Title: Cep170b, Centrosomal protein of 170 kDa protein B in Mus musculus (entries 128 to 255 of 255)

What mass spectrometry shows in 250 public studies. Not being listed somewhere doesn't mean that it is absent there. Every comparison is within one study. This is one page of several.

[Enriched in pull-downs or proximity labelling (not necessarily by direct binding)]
* brain tissue of wild-type and R6/2 Huntington's disease model mice, co-immunoprecipitation; anti-RBM5 rabbit antibody pull-down vs no-antibody control, wild type: quantified only in WT RBM5 rabbit Ab (n=4)
* streptavidin pull-downs from brainstem of adult mice; TH-Cre;Rosa26-TurboID biotinylated-protein pull-down vs wild-type without TurboID: quantified only in TurboID mice (n=3)
* streptavidin pull-downs of biotinylated proteins from cultured mouse embryonic cortical neurons; Myc-BirA*-TRIM9 deltaRING pull-down vs Myc-BirA* alone: 20× (n=2)
* streptavidin pull-downs of biotinylated proteins from cultured mouse embryonic cortical neurons; Myc-BirA*-TRIM67 deltaRING pull-down vs Myc-BirA* alone: 15× (n=2)
* anti-mCherry immunoprecipitates from lentivirally transduced primary cortical neurons of mouse embryos cultured in vitro; β17-mCherry pull-down vs mCherry alone: 4.5× (n=4)
* anti-mCherry immunoprecipitates from lentivirally transduced primary cortical neurons of mouse embryos cultured in vitro; β23-mCherry pull-down vs mCherry alone: 4.4× (n=4)
* streptavidin pull-downs from somatosensory cortex of Tlx3-Cre mice (layer 5 IT neurons); PSD-targeted TurboID vs no TurboID: 2.5× (n=2)

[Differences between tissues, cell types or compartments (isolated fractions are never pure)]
* Mus musculus; isolated brain endothelial cells vs full brain tissue: 6.8× lower (n=4)
* Mus musculus synaptic membranes; cerebellum vs hippocampus, males: 3.1× lower (n=4)
* Mus musculus; dorsal spinal cord vs dorsal root ganglia: 1.5× lower (n=6)
* Mus musculus; kidney vs brain: 3× lower (n=2)
* Mus musculus; kidney vs brain: 3.3× lower (n=2)
* Mus musculus nuclear extract; kidney vs liver, ZT7: 1.6× higher (n=3)
* Mus musculus; liver vs brain: 4.6× lower (n=2)
* Mus musculus; liver vs brain: 3.4× lower (n=2)

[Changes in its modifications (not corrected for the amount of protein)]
* S1032 phosphorylation (Q80U49): ULK1/ULK2 double knockout mouse embryonic fibroblasts; HBSS starvation (1 h) vs fed DMEM, in ULK1-re-expressing cells: 1.7× higher (n=5)
* S1075 phosphorylation (Q80U49): quiescent primary lung fibroblasts from mice, grown to confluence in culture; 32 °C vs 37 °C, both in 350 mOsm/l medium: 1.7× lower (n=2)
* S1122 phosphorylation (Q80U49): 3T3-L1 adipocytes differentiated in culture from fibroblasts; BCNU and auranofin (2 h) vs untreated, both stimulated with insulin: 1.5× higher (n=4)
* S1122 phosphorylation (Q80U49): 3T3-L1 adipocytes differentiated in culture from fibroblasts; insulin stimulation vs no insulin, both untreated: 1.8× lower (n=4)
* S1122 phosphorylation (Q80U49): mouse 3T3-L1 adipocytes differentiated in culture; LY2090314 (100 nM, 20 min) vs DMSO: 1.5× lower (n=4)
* S1122 phosphorylation (Q80U49): mouse 3T3-L1 adipocytes differentiated in culture; insulin (100 nM, 10 min) vs no insulin, in control cells: 1.5× lower (n=6)
* S1122 phosphorylation (Q80U49): mouse 3T3-L1 adipocytes differentiated in culture; insulin (100 nM, 10 min) vs no insulin, in TNF-treated cells: 1.6× lower (n=4)
* S1122 phosphorylation (Q80U49): mouse embryonic stem cells grown in SILAC medium; etoposide (0.5 µM, 4 h) vs untreated: 1.6× higher (n=2)
* S1122 phosphorylation (Q80U49): quiescent primary lung fibroblasts from mice, grown to confluence in culture; 32 °C vs 37 °C, both in 350 mOsm/l medium: 1.3× lower (n=2)
* S1122 phosphorylation (Q80U49): mouse NIH3T3 cell clones stably expressing human Erk1; day 3 vs day 1 after plating, Erk1 R84H: 4.3× lower (n=3)
* S1166 phosphorylation (Q80U49): mouse 3T3-L1 adipocytes differentiated in culture; insulin (100 nM, 10 min) vs no insulin, in control cells: 3.3× higher (n=6)
* S1166 phosphorylation (Q80U49): mouse 3T3-L1 adipocytes differentiated in culture; insulin (100 nM, 10 min) vs no insulin, in dexamethasone-treated cells: 3.5× higher (n=4)
* S1166 phosphorylation (Q80U49): mouse 3T3-L1 adipocytes differentiated in culture; insulin (100 nM, 10 min) vs no insulin, in TNF-treated cells: 3.1× higher (n=4)
* S1166 phosphorylation (Q80U49): mouse 3T3-L1 adipocytes differentiated in culture; insulin (100 nM, 10 min) vs no insulin, in MPQ-treated cells: 4.2× higher (n=4)
* S1166 phosphorylation (Q80U49): mouse 3T3-L1 adipocytes differentiated in culture; insulin (100 nM, 10 min) vs no insulin, in antimycin A-treated cells: 3.8× higher (n=4)
* S1166 phosphorylation (Q80U49): mouse Ba/F3 pro-B cells expressing JAK2; ruxolitinib and EPO vs EPO alone, wild-type JAK2: 2× lower (n=4)
* S1166 phosphorylation (Q80U49): mouse embryonic stem cells grown in SILAC medium; etoposide (0.5 µM, 4 h) vs untreated: 1.5× higher (n=2)
* S1166 phosphorylation (Q80U49): quiescent primary lung fibroblasts from mice, grown to confluence in culture; 32 °C vs 37 °C, both in 350 mOsm/l medium: 1.6× lower (n=2)
* S1166 phosphorylation (Q80U49): mouse mammary tumour cells with a conditional p38a (Mapk14) allele, SILAC-labelled cultures, phosphopeptide-enriched; p38a deletion (4-hydroxytamoxifen) vs ethanol vehicle: 1.7× higher (n=7)
* S1186 phosphorylation (Q80U49): mouse 3T3-L1 adipocytes differentiated in culture; insulin (100 nM, 10 min) vs no insulin, in dexamethasone-treated cells: 1.5× higher (n=4)
* S1186 phosphorylation (Q80U49): mouse 3T3-L1 adipocytes differentiated in culture; insulin (100 nM, 10 min) vs no insulin, in MPQ-treated cells: 1.7× higher (n=4)
* S1186 phosphorylation (Q80U49): mouse 3T3-L1 adipocytes differentiated in culture; dexamethasone vs untreated, both insulin-stimulated: 1.6× higher (n=4)
* S1186 phosphorylation (Q80U49): cortex of 4-6 week-old mice; TrkC D240A;D242A knock-in vs wild type: 1.3× higher (n=4)
* S1186 phosphorylation (Q80U49): quiescent primary lung fibroblasts from mice, grown to confluence in culture; 32 °C vs 37 °C, both in 350 mOsm/l medium: 1.6× lower (n=2)
* S1258 phosphorylation (Q80U49): cortex of 4-6 week-old mice; TrkC D240A;D242A knock-in vs wild type: 2.9× lower (n=4)
* S1341 phosphorylation (Q80U49): 3T3-L1 adipocytes differentiated in culture from fibroblasts; BCNU and auranofin (2 h) vs untreated, both without insulin: 1.9× lower (n=4)
* S1341 phosphorylation (Q80U49): mouse 3T3-L1 adipocytes differentiated in culture; insulin (100 nM, 10 min) vs no insulin, in dexamethasone-treated cells: 1.5× higher (n=4)
* S1347 phosphorylation (Q80U49): mouse Ba/F3 pro-B cells expressing JAK2 V617F; Ybx1 shRNA knockdown vs non-targeting shRNA: 1.9× lower (n=4)
* S1349 phosphorylation (Q80U49): mouse 3T3-L1 adipocytes differentiated in culture; antimycin A vs untreated, both insulin-stimulated: 3.2× higher (n=4)
* S1349 phosphorylation (Q80U49): mouse 3T3-L1 adipocytes differentiated in culture; antimycin A vs untreated, both unstimulated: 4.4× higher (n=4)
* S299 phosphorylation (Q80U49): quiescent primary lung fibroblasts from mice, grown to confluence in culture; 450 mOsm/l medium vs 350 mOsm/l control, both at 37 °C: 1.3× lower (n=2)
* S340 phosphorylation (Q80U49): mouse 3T3-L1 adipocytes differentiated in culture; insulin (100 nM, 10 min) vs no insulin, in control cells: 2× lower (n=6)
* S340 phosphorylation (Q80U49): mouse 3T3-L1 adipocytes differentiated in culture; insulin (100 nM, 10 min) vs no insulin, in TNF-treated cells: 1.9× lower (n=4)
* S340 phosphorylation (Q80U49): mouse 3T3-L1 adipocytes differentiated in culture; insulin (100 nM, 10 min) vs no insulin, in antimycin A-treated cells: 1.8× lower (n=4)
* S340 phosphorylation (Q80U49): mouse 3T3-L1 adipocytes differentiated in culture; dexamethasone vs untreated, both insulin-stimulated: 1.9× higher (n=4)
* S340 phosphorylation (Q80U49): Erk1-knockout, Erk2-null mouse embryonic stem cells expressing analogue-sensitive Erk2 Q103A and inducible cRAF-ErT2; 1-NM-PP1 vs DMSO pretreatment, both with 4OHT induction: 1.7× higher (n=3)
* S360 phosphorylation (Q80U49): ULK1/ULK2 double knockout mouse embryonic fibroblasts; HBSS starvation (1 h) vs fed DMEM, in ULK1-re-expressing cells: 1.5× higher (n=5)
* S360 phosphorylation (Q80U49): quiescent primary lung fibroblasts from mice, grown to confluence in culture; 32 °C vs 37 °C, both in 350 mOsm/l medium: 1.3× lower (n=2)
* S419 phosphorylation (Q80U49): mouse Ba/F3 pro-B cells expressing JAK2; EPO vs untreated, wild-type JAK2: 2.1× higher (n=4)
* S419 phosphorylation (Q80U49): ULK1/ULK2 double knockout mouse embryonic fibroblasts; HBSS starvation (1 h) vs fed DMEM, in ULK1-re-expressing cells: 2.1× lower (n=5)
* S421 phosphorylation (Q80U49): mouse 3T3-L1 adipocytes differentiated in culture; insulin (100 nM, 10 min) vs no insulin, in control cells: 14× higher (n=6)
* S421 phosphorylation (Q80U49): mouse 3T3-L1 adipocytes differentiated in culture; insulin (100 nM, 10 min) vs no insulin, in dexamethasone-treated cells: quantified only in dex insulin (n=4)
* S421 phosphorylation (Q80U49): mouse Ba/F3 pro-B cells expressing JAK2; EPO vs untreated, wild-type JAK2: 3.3× higher (n=4)
* S421 phosphorylation (Q80U49): mouse Ba/F3 pro-B cells expressing JAK2; ruxolitinib and EPO vs EPO alone, wild-type JAK2: quantified only in WT EPO (n=4)
* S421 phosphorylation (Q80U49): mouse Ba/F3 pro-B cells expressing JAK2 V617F; Ybx1 shRNA knockdown vs non-targeting shRNA: 2× lower (n=4)
* S421 phosphorylation (Q80U49): ULK1/ULK2 double knockout mouse embryonic fibroblasts; HBSS starvation (1 h) vs fed DMEM, in ULK1-re-expressing cells: 2.3× lower (n=5)
* S421 phosphorylation (Q80U49): mouse NMuMG mammary epithelial cells stably expressing the indicated construct; Fgfr2 lacking exon 18 vs full-length Fgfr2: 1.6× higher (n=4)
* S478 phosphorylation (Q80U49): mouse 3T3-L1 adipocytes differentiated in culture; dexamethasone vs untreated, both insulin-stimulated: 1.6× higher (n=4)
* S478 phosphorylation (Q80U49): mouse 3T3-L1 adipocytes differentiated in culture; TNF vs untreated, both insulin-stimulated: 1.6× higher (n=4)
* S490 phosphorylation (Q80U49): cortex of 4-6 week-old mice; TrkC D240A;D242A knock-in vs wild type: 1.3× higher (n=4)
* S490 phosphorylation (Q80U49): mouse embryonic stem cells (E14TG2a) differentiated towards epiblast-like cells; 72 h of epiblast-like cell induction vs untreated: 2.5× higher (n=4)
* S490 phosphorylation (Q80U49): hippocampus of 4-week-old mice; TrkC D240A;D242A knock-in vs wild type: 1.5× higher (n=4)
* S490 phosphorylation (Q80U49): quiescent primary lung fibroblasts from mice, grown to confluence in culture; 32 °C vs 37 °C, both in 350 mOsm/l medium: 1.6× lower (n=2)
* S510 phosphorylation (Q80U49): mouse Ba/F3 pro-B cells expressing JAK2; ruxolitinib and EPO vs EPO alone, wild-type JAK2: 7.5× higher (n=4)
* S510 phosphorylation (Q80U49): cultured hippocampal neurons from mouse embryos (DIV21); high KCl (56 mM, 5 min) vs low KCl (5.6 mM, 5 min): 2.4× lower (n=4)
* S534 phosphorylation (Q80U49): mouse Ba/F3 pro-B cells expressing JAK2; ruxolitinib and EPO vs EPO alone, wild-type JAK2: 1.7× higher (n=4)
* S534 phosphorylation (Q80U49): ULK1/ULK2 double knockout mouse embryonic fibroblasts; HBSS starvation (1 h) vs fed DMEM, in ULK1-re-expressing cells: 1.5× higher (n=5)
* S534 phosphorylation (Q80U49): mouse embryonic stem cells grown in SILAC medium; etoposide (0.5 µM, 4 h) vs untreated: 1.6× higher (n=2)
* S534 phosphorylation (Q80U49): quiescent primary lung fibroblasts from mice, grown to confluence in culture; 450 mOsm/l medium vs 350 mOsm/l control, both at 37 °C: 1.4× lower (n=2)
* S534 phosphorylation (Q80U49): quiescent primary lung fibroblasts from mice, grown to confluence in culture; 32 °C vs 37 °C, both in 350 mOsm/l medium: 1.5× higher (n=2)
* S539 phosphorylation (Q80U49): mouse 3T3-L1 adipocytes differentiated in culture; insulin (100 nM, 10 min) vs no insulin, in MPQ-treated cells: 62× higher (n=4)
* S653 phosphorylation (Q80U49): mouse 3T3-L1 adipocytes differentiated in culture; insulin (100 nM, 10 min) vs no insulin, in control cells: 4.6× higher (n=6)
* S653 phosphorylation (Q80U49): mouse 3T3-L1 adipocytes differentiated in culture; insulin (100 nM, 10 min) vs no insulin, in chronic insulin-treated cells: 3.5× higher (n=4)
* S653 phosphorylation (Q80U49): mouse 3T3-L1 adipocytes differentiated in culture; insulin (100 nM, 10 min) vs no insulin, in dexamethasone-treated cells: 5.8× higher (n=4)
* S653 phosphorylation (Q80U49): mouse 3T3-L1 adipocytes differentiated in culture; insulin (100 nM, 10 min) vs no insulin, in TNF-treated cells: 3.4× higher (n=4); this study has 2 more such comparisons
* S653 phosphorylation (Q80U49): mouse Ba/F3 pro-B cells expressing JAK2; EPO vs untreated, wild-type JAK2: 2.8× higher (n=4)
* S653 phosphorylation (Q80U49): mouse Ba/F3 pro-B cells expressing JAK2; ruxolitinib and EPO vs EPO alone, wild-type JAK2: 3× lower (n=4)
* S653 phosphorylation (Q80U49): ULK1/ULK2 double knockout mouse embryonic fibroblasts; HBSS starvation (1 h) vs fed DMEM, in ULK1-re-expressing cells: 1.5× lower (n=5)
* S653 phosphorylation (Q80U49): mouse embryonic stem cells grown in SILAC medium; etoposide (0.5 µM, 4 h) vs untreated: 1.5× higher (n=2)
* S653 phosphorylation (Q80U49): quiescent primary lung fibroblasts from mice, grown to confluence in culture; 32 °C vs 37 °C, both in 350 mOsm/l medium: 1.4× lower (n=2)
* S709 phosphorylation (Q80U49): mouse 3T3-L1 adipocytes differentiated in culture; insulin (100 nM, 10 min) vs no insulin, in control cells: 1.9× lower (n=6)
* S709 phosphorylation (Q80U49): mouse 3T3-L1 adipocytes differentiated in culture; chronic insulin vs untreated, both insulin-stimulated: 1.8× higher (n=4)
* S709 phosphorylation (Q80U49): mouse 3T3-L1 adipocytes differentiated in culture; dexamethasone vs untreated, both insulin-stimulated: 1.6× higher (n=4)
* S709 phosphorylation (Q80U49): mouse 3T3-L1 adipocytes differentiated in culture; TNF vs untreated, both insulin-stimulated: 2.4× higher (n=4)
* S709 phosphorylation (Q80U49): cultured hippocampal neurons from mouse embryos (DIV21); high KCl (56 mM, 5 min) vs low KCl (5.6 mM, 5 min): 1.7× lower (n=4)
* S819 phosphorylation (Q80U49): ULK1/ULK2 double knockout mouse embryonic fibroblasts; HBSS starvation (1 h) vs fed DMEM, in ULK1-re-expressing cells: 1.7× higher (n=5)
* S819 phosphorylation (Q80U49): mouse embryonic stem cells (E14TG2a) differentiated towards epiblast-like cells; 72 h of epiblast-like cell induction vs untreated: 2.5× higher (n=4)
* S819 phosphorylation (Q80U49): cultured hippocampal neurons from mouse embryos (DIV21); high KCl (56 mM, 5 min) vs low KCl (5.6 mM, 5 min): 1.5× lower (n=4)
* S840 phosphorylation (Q80U49): ULK1/ULK2 double knockout mouse embryonic fibroblasts; HBSS starvation (1 h) vs fed DMEM, in ULK1-re-expressing cells: 1.7× higher (n=5)
* S843 phosphorylation (Q80U49): ULK1/ULK2 double knockout mouse embryonic fibroblasts; HBSS starvation (1 h) vs fed DMEM, in ULK1-re-expressing cells: 1.8× higher (n=5)
* S843 phosphorylation (Q80U49): cultured hippocampal neurons from mouse embryos (DIV21); high KCl (56 mM, 5 min) vs low KCl (5.6 mM, 5 min): 2.4× lower (n=4)
* S843 phosphorylation (Q80U49): quiescent primary lung fibroblasts from mice, grown to confluence in culture; 32 °C vs 37 °C, both in 350 mOsm/l medium: 1.4× higher (n=2)
* S882 phosphorylation (Q80U49): mouse 3T3-L1 adipocytes differentiated in culture; chronic insulin vs untreated, both insulin-stimulated: 2.2× lower (n=4)
* S882 phosphorylation (Q80U49): mouse 3T3-L1 adipocytes differentiated in culture; dexamethasone vs untreated, both insulin-stimulated: 2.3× higher (n=4)
* S882 phosphorylation (Q80U49): mouse 3T3-L1 adipocytes differentiated in culture; antimycin A vs untreated, both insulin-stimulated: 2.8× higher (n=4)
* S882 phosphorylation (Q80U49): mouse 3T3-L1 adipocytes differentiated in culture; dexamethasone vs untreated, both unstimulated: 4× higher (n=4)
* S882 phosphorylation (Q80U49): mouse 3T3-L1 adipocytes differentiated in culture; antimycin A vs untreated, both unstimulated: 3.4× higher (n=4)
* S882 phosphorylation (Q80U49): ULK1/ULK2 double knockout mouse embryonic fibroblasts; HBSS starvation (1 h) vs fed DMEM, in ULK1-re-expressing cells: 1.6× higher (n=5)
* S882 phosphorylation (Q80U49): mouse embryonic fibroblast lysate immobilized on beads, on-bead in vitro kinase assay; wild-type ULK1 vs kinase-dead ULK1: 11× lower (n=3)
* S882 phosphorylation (Q80U49): mouse NIH3T3 cell clones stably expressing human Erk1; day 3 vs day 1 after plating, Erk1 R84S: 4.1× higher (n=3)
* S944 phosphorylation (Q80U49): cortex of 4-6 week-old mice; TrkC D240A;D242A knock-in vs wild type: 1.3× lower (n=4)
* S965 phosphorylation (Q80U49): mouse Ba/F3 pro-B cells expressing JAK2 V617F; Ybx1 shRNA knockdown vs non-targeting shRNA: 1.7× lower (n=4)
* S965 phosphorylation (Q80U49): mouse Ba/F3 cells expressing FLT3-ITD with the insertion in the juxtamembrane domain; quizartinib (24 h) vs untreated: 1.8× lower (n=4)
* S965 phosphorylation (Q80U49): mouse embryonic stem cells (E14TG2a) differentiated towards epiblast-like cells; 24 h of epiblast-like cell induction vs untreated: 2.6× higher (n=4)
* S965 phosphorylation (Q80U49): mouse embryonic stem cells (E14TG2a) differentiated towards epiblast-like cells; 72 h of epiblast-like cell induction vs untreated: 7.2× higher (n=4)
* S965 phosphorylation (Q80U49): mouse mammary tumour cells with a conditional p38a (Mapk14) allele, SILAC-labelled cultures, phosphopeptide-enriched; p38a deletion (4-hydroxytamoxifen) vs ethanol vehicle: 2.3× higher (n=7)
* S981 phosphorylation (Q80U49): hippocampus of adult male C57BL/6N mice; pilocarpine-induced status epilepticus vs mock treatment, both 4 h after, diazepam given to both: 1.4× higher (n=4)
* T338 phosphorylation (Q80U49): mouse 3T3-L1 adipocytes differentiated in culture; insulin (100 nM, 10 min) vs no insulin, in control cells: 2.1× lower (n=6)
* T338 phosphorylation (Q80U49): mouse 3T3-L1 adipocytes differentiated in culture; insulin (100 nM, 10 min) vs no insulin, in TNF-treated cells: 1.9× lower (n=4)
* T338 phosphorylation (Q80U49): mouse 3T3-L1 adipocytes differentiated in culture; insulin (100 nM, 10 min) vs no insulin, in antimycin A-treated cells: 1.8× lower (n=4)
* T338 phosphorylation (Q80U49): mouse 3T3-L1 adipocytes differentiated in culture; dexamethasone vs untreated, both insulin-stimulated: 2× higher (n=4)
* T338 phosphorylation (Q80U49): mouse 3T3-L1 adipocytes differentiated in culture; dexamethasone vs untreated, both unstimulated: 1.5× higher (n=4)
* T338 phosphorylation (Q80U49): cortex of 4-6 week-old mice; TrkC D240A;D242A knock-in vs wild type: 2× lower (n=4)
* T425 phosphorylation (Q80U49): mouse 3T3-L1 adipocytes differentiated in culture; insulin (100 nM, 10 min) vs no insulin, in MPQ-treated cells: 6.1× higher (n=4)
* T425 phosphorylation (Q80U49): mouse 3T3-L1 adipocytes differentiated in culture; insulin (100 nM, 10 min) vs no insulin, in antimycin A-treated cells: 7.9× lower (n=4)
* T537 phosphorylation (Q80U49): mouse Ba/F3 pro-B cells expressing JAK2; EPO vs untreated, wild-type JAK2: 2.6× lower (n=4)
* T537 phosphorylation (Q80U49): mouse Ba/F3 pro-B cells expressing JAK2; ruxolitinib and EPO vs EPO alone, wild-type JAK2: 2.7× higher (n=4)
* T537 phosphorylation (Q80U49): mouse embryonic stem cells (E14TG2a) differentiated towards epiblast-like cells; 72 h of epiblast-like cell induction vs untreated: 4.3× higher (n=4)
* T541 phosphorylation (Q80U49): mouse 3T3-L1 adipocytes differentiated in culture; chronic insulin vs untreated, both insulin-stimulated: 3.7× lower (n=4)
* T541 phosphorylation (Q80U49): mouse Ba/F3 pro-B cells expressing JAK2; EPO vs untreated, wild-type JAK2: 1.6× lower (n=4)
* T541 phosphorylation (Q80U49): mouse Ba/F3 pro-B cells expressing JAK2; ruxolitinib and EPO vs EPO alone, wild-type JAK2: 2.2× higher (n=4)
* T541 phosphorylation (Q80U49): quiescent primary lung fibroblasts from mice, grown to confluence in culture; 450 mOsm/l medium vs 350 mOsm/l control, both at 37 °C: 1.6× lower (n=2)
* T541 phosphorylation (Q80U49): quiescent primary lung fibroblasts from mice, grown to confluence in culture; 32 °C vs 37 °C, both in 350 mOsm/l medium: 1.4× higher (n=2)